[histone H3]-lysine(27) N-trimethyltransferase (Ezh1) in Rattus norvegicus

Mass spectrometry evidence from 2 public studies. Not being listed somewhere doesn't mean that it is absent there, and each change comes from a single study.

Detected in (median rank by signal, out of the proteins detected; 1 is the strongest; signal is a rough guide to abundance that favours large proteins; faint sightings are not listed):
INS-1E cells: no. 6700 of 10000 (1 study)

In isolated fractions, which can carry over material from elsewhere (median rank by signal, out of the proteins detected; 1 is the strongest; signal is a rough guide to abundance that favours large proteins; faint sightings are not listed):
INS-1E cells, nucleus: no. 2500 of 9300 (1 study)

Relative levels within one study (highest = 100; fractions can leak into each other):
fractions of INS-1E cells: nucleus 100, membranes 15, whole 12, cytoplasm 7

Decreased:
thapsigargin 200 nM (16 h) vs untreated — rat INS-1E insulinoma cells — 1.4× (n=2)
thapsigargin 200 nM (24 h) vs untreated — rat INS-1E insulinoma cells — 1.5× (n=2)

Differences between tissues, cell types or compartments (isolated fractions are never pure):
nucleus vs total lysate — Rattus norvegicus INS-1E cells — 7.9× higher (n=3)